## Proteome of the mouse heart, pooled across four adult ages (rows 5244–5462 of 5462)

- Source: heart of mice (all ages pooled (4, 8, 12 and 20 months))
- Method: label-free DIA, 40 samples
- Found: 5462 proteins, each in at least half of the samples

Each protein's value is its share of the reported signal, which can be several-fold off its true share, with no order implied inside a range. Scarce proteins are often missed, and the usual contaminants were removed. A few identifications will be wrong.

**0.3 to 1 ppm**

| gene | protein id | protein |
| --- | --- | --- |
| 8030462N17Rik | Q0VAW6 | RIKEN cDNA 8030462N17 gene |
| Abca7 | Q91V24 | ATP-binding cassette sub-family A member 7 |
| Acad10 | Q8K370 | Acyl-CoA dehydrogenase family member 10 |
| Ada | P03958 | Adenosine deaminase |
| Agtpbp1 | Q641K1 | Cytosolic carboxypeptidase 1 |
| Akap10 | O88845 | A-kinase anchor protein 10, mitochondrial |
| Alg2 | Q9DBE8 | Alpha-1,3/1,6-mannosyltransferase ALG2 |
| Amotl1 | Q9D4H4 | Angiomotin-like protein 1 |
| Ankrd44 | B2RXR6 | Serine/threonine-protein phosphatase 6 regulatory ankyrin repeat subunit B |
| Arhgap35 | Q91YM2 | Rho GTPase-activating protein 35 |
| Arhgef11 | D6RGQ8 | Rho guanine nucleotide exchange factor (GEF) 11 |
| Arid1b | E9Q4N7 | AT-rich interactive domain-containing protein 1B |
| Baiap2 | Q8BKX1 | BAR/IMD domain-containing adapter protein 2 |
| Bcl10 | Q9Z0H7 | B-cell lymphoma/leukemia 10 |
| Bloc1s6 | Q9R0C0 | Biogenesis of lysosome-related organelles complex 1 subunit 6 |
| Bmpr2 | O35607 | Bone morphogenetic protein receptor type-2 |
| C2 | P21180 | Complement C2 |
| C2cd2 | E9Q3C1 | C2 domain-containing protein 2 |
| C9orf72 | Q6DFW0 | Guanine nucleotide exchange factor C9orf72 homolog |
| Cacna2d2 | Q6PHS9 | Voltage-dependent calcium channel subunit alpha-2/delta-2 |
| Cacul1 | Q8R0X2 | CDK2-associated and cullin domain-containing protein 1 |
| Ccdc186 | Q8C9S4 | Coiled-coil domain-containing protein 186 |
| Ccm2 | Q8K2Y9 | Cerebral cavernous malformations protein 2 homolog |
| Cd209d | Q91ZW8 | CD209 antigen-like protein D |
| Cda | P56389 | Cytidine deaminase |
| Champ1 | Q8K327 | Chromosome alignment-maintaining phosphoprotein 1 |
| Clec14a | Q8VCP9 | C-type lectin domain family 14 member A |
| Cln5 | Q3UMW8 | Bis(monoacylglycero)phosphate synthase CLN5 |
| Cmss1 | Q9CZT6 | Protein CMSS1 |
| Cpsf3 | Q9QXK7 | Cleavage and polyadenylation specificity factor subunit 3 |
| Cpsf4 | Q8BQZ5 | Cleavage and polyadenylation specificity factor subunit 4 |
| Crls1 | Q80ZM8 | Cardiolipin synthase (CMP-forming) |
| Csf1r | P09581 | Macrophage colony-stimulating factor 1 receptor |
| Cstf2t | Q8C7E9 | Cleavage stimulation factor subunit 2 tau variant |
| Ctbp2 | P56546 | C-terminal-binding protein 2 |
| Ctu2 | Q3U308 | Cytoplasmic tRNA 2-thiolation protein 2 |
| Dbn1 | Q9QXS6 | Drebrin |
| Dcp1a | Q91YD3 | mRNA-decapping enzyme 1A |
| Dcun1d5 | Q9CXV9 | DCN1-like protein 5 |
| Ddx19b | Q8BZY3 | RNA helicase |
| Depdc5 | P61460 | GATOR1 complex protein DEPDC5 |
| Emcn | Q9R0H2 | Endomucin |
| Epb41l1 | Q9Z2H5 | Band 4.1-like protein 1 |
| Exosc3 | Q7TQK4 | Exosome complex component RRP40 |
| Fam104a | A2A6P4 | Family with sequence similarity 104, member A |
| Fbxo4 | Q8CHQ0 | F-box only protein 4 |
| Fggy | A2AJL3 | FGGY carbohydrate kinase domain-containing protein |
| Galnt7 | Q80VA0 | N-acetylgalactosaminyltransferase 7 |
| Gap43 | P06837 | Neuromodulin |
| Gas1 | Q01721 | Growth arrest-specific protein 1 |
| Gemin5 | Q8BX17 | Gem-associated protein 5 |
| Gga3 | Q8BMI3 | ADP-ribosylation factor-binding protein GGA3 |
| Gimap8 | Q75N62 | GTPase IMAP family member 8 |
| Gtf3c5 | Q8R2T8 | General transcription factor 3C polypeptide 5 |
| Gtpbp6 | Q3U6U5 | Putative GTP-binding protein 6 |
| Hectd4 | E9Q2E4 | HECT domain E3 ubiquitin protein ligase 4 |
| Hip1r | Q9JKY5 | Huntingtin-interacting protein 1-related protein |
| Ighv11-1 | A0A075B5R6 | Immunoglobulin heavy variable 11-1 |
| Ikbkb | O88351 | Inhibitor of nuclear factor kappa-B kinase subunit beta |
| Irag1 | Q9WUX5 | Inositol 1,4,5-triphosphate receptor associated 1 |
| Irak4 | Q8R4K2 | Interleukin-1 receptor-associated kinase 4 |
| Islr2 | Q5RKR3 | Immunoglobulin superfamily containing leucine-rich repeat protein 2 |
| Kcnj3 | P63250 | G protein-activated inward rectifier potassium channel 1 |
| Kifc3 | O35231 | Kinesin-like protein KIFC3 |
| Kirrel1 | Q80W68 | Kin of IRRE-like protein 1 |
| Klhdc4 | Q921I2 | Kelch domain-containing protein 4 |
| Krt8 | P11679 | Keratin, type II cytoskeletal 8 |
| Larp1b | A0A0A6YWC2 | La ribonucleoprotein domain family, member 1B |
| Las1l | A2BE28 | Ribosomal biogenesis protein LAS1L |
| Luzp1 | Q8R4U7 | Leucine zipper protein 1 |
| Map3k4 | O08648 | Mitogen-activated protein kinase kinase kinase 4 |
| Map4k4 | P97820 | Mitogen-activated protein kinase kinase kinase kinase 4 |
| Mark3 | Q03141 | MAP/microtubule affinity-regulating kinase 3 |
| Mcc | E9PWI3 | Mutated in colorectal cancers |
| Mettl1 | Q9Z120 | tRNA (guanine-N(7)-)-methyltransferase |
| Mta1 | Q8K4B0 | Metastasis-associated protein MTA1 |
| Mterf3 | Q8R3J4 | Transcription termination factor 3, mitochondrial |
| Mtmr9 | Q9Z2D0 | Myotubularin-related protein 9 |
| Mycbp2 | Q7TPH6 | E3 ubiquitin-protein ligase MYCBP2 |
| Naa35 | Q6PHQ8 | N-alpha-acetyltransferase 35, NatC auxiliary subunit |
| Ndc1 | Q8VCB1 | Nucleoporin NDC1 |
| Nek3 | Q9R0A5 | Serine/threonine-protein kinase Nek3 |
| Neo1 | P97798 | Neogenin |
| Nfatc1 | O88942 | Nuclear factor of activated T-cells, cytoplasmic 1 |
| Ngfr | Q9Z0W1 | Tumor necrosis factor receptor superfamily member 16 |
| Noct | O35710 | Nocturnin |
| Nol11 | Q8BJW5 | Nucleolar protein 11 |
| Numbl | O08919 | Numb-like protein |
| Nusap1 | Q9ERH4 | Nucleolar and spindle-associated protein 1 |
| Ocrl | Q6NVF0 | Inositol polyphosphate 5-phosphatase OCRL |
| P2ry12 | Q9CPV9 | P2Y purinoceptor 12 |
| Pals1 | Q9JLB2 | Protein PALS1 |
| Pank2 | Q7M753 | Pantothenate kinase 2, mitochondrial |
| Parp9 | Q8CAS9 | Protein mono-ADP-ribosyltransferase PARP9 |
| Pcsk6 | E9Q4D0 | Proprotein convertase subtilisin/kexin type 6 |
| Pdk3 | Q922H2 | [Pyruvate dehydrogenase (acetyl-transferring)] kinase isozyme 3, mitochondrial |
| Peak1 | Q69Z38 | Inactive tyrosine-protein kinase PEAK1 |
| Pex13 | Q9D0K1 | Peroxisomal membrane protein PEX13 |
| Phf11 | A6H5X4 | PHD finger protein 11 |
| Pi4kb | Q8BKC8 | Phosphatidylinositol 4-kinase beta |
| Pja1 | O55176 | E3 ubiquitin-protein ligase Praja-1 |
| Pla2g12a | Q9EPR2 | Group XIIA secretory phospholipase A2 |
| Pla2g6 | P97819 | 85/88 kDa calcium-independent phospholipase A2 |
| Polr2i | P60898 | DNA-directed RNA polymerase II subunit RPB9 |
| Ppp4r3a | Q6P2K6 | Serine/threonine-protein phosphatase 4 regulatory subunit 3A |
| Prkn | Q9WVS6 | E3 ubiquitin-protein ligase parkin |
| Proc | P33587 | Vitamin K-dependent protein C |
| Ptdss1 | Q99LH2 | Phosphatidylserine synthase 1 |
| Rb1cc1 | Q9ESK9 | RB1-inducible coiled-coil protein 1 |
| Rbm4 | Q8C7Q4 | RNA-binding protein 4 |
| Rel | P15307 | Proto-oncogene c-Rel |
| Rhoj | Q9ER71 | Rho-related GTP-binding protein RhoJ |
| Rhoq | Q8R527 | Rho-related GTP-binding protein RhoQ |
| Ripor2 | Q80U16 | Rho family-interacting cell polarization regulator 2 |
| Rnf25 | Q9QZR0 | E3 ubiquitin-protein ligase RNF25 |
| Rptor | Q8K4Q0 | Regulatory-associated protein of mTOR |
| Rrp1 | P56183 | Ribosomal RNA processing protein 1 homolog A |
| Rsrc2 | A2RTL5 | Arginine/serine-rich coiled-coil protein 2 |
| Rusf1 | Q91W34 | RUS family member 1 |
| Sacs | Q9JLC8 | Sacsin |
| Scaf11 | A0A2I3BQU5 | SR-related CTD-associated factor 11 |
| Sema4d | O09126 | Semaphorin-4D |
| Siglec1 | Q62230 | Sialoadhesin |
| Sin3a | Q60520 | Paired amphipathic helix protein Sin3a |
| Slc26a6 | Q8CIW6 | Solute carrier family 26 member 6 |
| Slc39a10 | Q6P5F6 | Zinc transporter ZIP10 |
| Smarcb1 | Q9Z0H3 | SWI/SNF-related matrix-associated actin-dependent regulator of chromatin subfamily B member 1 |
| Snx16 | Q8C080 | Sorting nexin-16 |
| Snx7 | Q9CY18 | Sorting nexin-7 |
| Spats2 | Q8K1N4 | Spermatogenesis-associated serine-rich protein 2 |
| Srd5a3 | Q9WUP4 | Polyprenal reductase |
| St3gal6 | Q8VIB3 | Type 2 lactosamine alpha-2,3-sialyltransferase |
| Svbp | Q99LQ4 | Small vasohibin-binding protein |
| Taf7 | Q9R1C0 | Transcription initiation factor TFIID subunit 7 |
| Tarbp2 | P97473 | RISC-loading complex subunit TARBP2 |
| Tbc1d1 | Q60949 | TBC1 domain family member 1 |
| Tbk1 | Q9WUN2 | Serine/threonine-protein kinase TBK1 |
| Tbl1x | Q9QXE7 | F-box-like/WD repeat-containing protein TBL1X |
| Tgtp2/Tgtp1 | Q3T9E4 | T-cell-specific guanine nucleotide triphosphate-binding protein 2 |
| Thoc7 | Q7TMY4 | THO complex subunit 7 homolog |
| Tia1 | P52912 | Cytotoxic granule associated RNA binding protein TIA1 |
| Tmem161b | Q8C2L6 | Transmembrane protein 161B |
| Tmem209 | Q8BRG8 | Transmembrane protein 209 |
| Tpcn1 | Q9EQJ0 | Two pore calcium channel protein 1 |
| Traf3 | Q60803 | TNF receptor-associated factor 3 |
| Trex1 | Q91XB0 | Three-prime repair exonuclease 1 |
| Trio | Q0KL02 | Triple functional domain protein |
| Tsen34 | Q8BMZ5 | tRNA-splicing endonuclease subunit Sen34 |
| Ttyh3 | Q6P5F7 | Protein tweety homolog 3 |
| Tubgcp2 | Q921G8 | Gamma-tubulin complex component 2 |
| Umps | P13439 | Uridine 5'-monophosphate synthase |
| Usp9y | F8VPU6 | Ubiquitin carboxyl-terminal hydrolase 9Y |
| Wbp11 | Q923D5 | WW domain-binding protein 11 |
| Wtap | Q9ER69 | Pre-mRNA-splicing regulator WTAP |
| Xrcc6 | P23475 | X-ray repair cross-complementing protein 6 |
| Zc3h13 | E9Q784 | Zinc finger CCCH domain-containing protein 13 |
| Zc3h7b | F8VPP8 | Zinc finger CCCH type-containing 7B |
| Zgpat | Q8VDM1 | Zinc finger CCCH-type with G patch domain-containing protein |
| Zmat2 | Q9CPW7 | Zinc finger matrin-type protein 2 |
| Znf346 | Q9R0B7 | Zinc finger protein 346 |

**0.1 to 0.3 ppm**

| gene name | accession | description |
| --- | --- | --- |
| Aaas | P58742 | Aladin |
| Actn3 | O88990 | Alpha-actinin-3 |
| Ankrd49 | Q8VE42 | Ankyrin repeat domain-containing protein 49 |
| Apaf1 | O88879 | Apoptotic protease-activating factor 1 |
| Bnip3l | Q9Z2F7 | BCL2/adenovirus E1B 19 kDa protein-interacting protein 3-like |
| Brat1 | Q8C3R1 | Integrator complex assembly factor BRAT1 |
| Bud23 | Q9CY21 | 18S rRNA (guanine-N(7))-methyltransferase |
| Cadm4 | Q8R464 | Cell adhesion molecule 4 |
| Calcoco1 | Q8CGU1 | Calcium-binding and coiled-coil domain-containing protein 1 |
| Ccdc137 | Q8R0K4 | Coiled-coil domain-containing protein 137 |
| Ces1 | Q8VCC2 | Liver carboxylesterase 1 |
| Cyp2g1 | Q9WV19 | Cytochrome P450 |
| Dkk3 | Q9QUN9 | Dickkopf-related protein 3 |
| Dph7 | Q9CYU6 | Diphthine methyltransferase |
| Dync2i2 | Q5U4F6 | Cytoplasmic dynein 2 intermediate chain 2 |
| Fam241a | Q9CZL2 | Uncharacterized protein FAM241A |
| Fam91a1 | Q3UVG3 | Protein FAM91A1 |
| Fbxl8 | Q8CIG9 | F-box/LRR-repeat protein 8 |
| Gatad2a | Q8CHY6 | Transcriptional repressor p66 alpha |
| Gxylt1 | Q3UHH8 | Glucoside xylosyltransferase 1 |
| Hdac1 | O09106 | Histone deacetylase 1 |
| Hexim1 | Q8R409 | Protein HEXIM1 |
| Hs2st1 | Q8R3H7 | Heparan sulfate 2-O-sulfotransferase 1 |
| Hspa1l | P16627 | Heat shock 70 kDa protein 1-like |
| Ighv2-9 | A0A075B5Q5 | Immunoglobulin heavy variable 2-9 |
| Ints10 | Q8K2A7 | Integrator complex subunit 10 |
| Ints5 | Q8CHT3 | Integrator complex subunit 5 |
| Irak1 | Q62406 | Interleukin-1 receptor-associated kinase 1 |
| Itgb4 | A2A863 | Integrin beta-4 |
| Large1 | Q9Z1M7 | Xylosyl- and glucuronyltransferase LARGE1 |
| Lrrc14b | Q3UJB3 | Leucine-rich repeat-containing protein 14B |
| Map4k2 | Q61161 | Mitogen-activated protein kinase kinase kinase kinase 2 |
| Mfsd3 | Q5U419 | Major facilitator superfamily domain-containing protein 3 |
| Narf | Q9CYQ7 | Nuclear prelamin A recognition factor |
| Nfxl1 | E9Q8I7 | Nuclear transcription factor, X-box-binding-like 1 |
| Nhej1 | Q3KNJ2 | Non-homologous end-joining factor 1 |
| Osbpl6 | Q8BXR9 | Oxysterol-binding protein-related protein 6 |
| Pear1 | Q8VIK5 | Platelet endothelial aggregation receptor 1 |
| Phip | Q8VDD9 | PH-interacting protein |
| Prrx1 | P63013 | Paired mesoderm homeobox protein 1 |
| Psmg4 | P0C7N9 | Proteasome assembly chaperone 4 |
| Rapgef1 | A0A5F8MPI9 | Rap guanine nucleotide exchange factor (GEF) 1 |
| Reck | Q9Z0J1 | Reversion-inducing cysteine-rich protein with Kazal motifs |
| Sec24a | Q3U2P1 | Protein transport protein Sec24A |
| Selp | Q01102 | P-selectin |
| Slc30a5 | Q8R4H9 | Proton-coupled zinc antiporter SLC30A5 |
| Snrk | Q8VDU5 | SNF-related serine/threonine-protein kinase |
| Tek | Q02858 | Angiopoietin-1 receptor |
| Tktl2 | Q9D4D4 | Transketolase-like protein 2 |
| Tm2d2 | Q8R0I4 | TM2 domain-containing protein 2 |
| Tut7 | Q5BLK4 | Terminal uridylyltransferase 7 |
| Unk | Q8BL48 | RING finger protein unkempt homolog |
| Zfand5 | O88878 | AN1-type zinc finger protein 5 |
| Zfyve1 | Q810J8 | Zinc finger FYVE domain-containing protein 1 |
| Zfyve9 | A2A8R0 | Zinc finger FYVE domain-containing protein |
| Zmynd8 | A2A482 | Zinc finger, MYND-type-containing 8 |
| Zyg11b | Q3UFS0 | Protein zyg-11 homolog B |

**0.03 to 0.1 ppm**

| gene name | accession | protein name |
| --- | --- | --- |
| Etv6 | P97360 | Transcription factor ETV6 |
| Vasn | Q9CZT5 | Vasorin |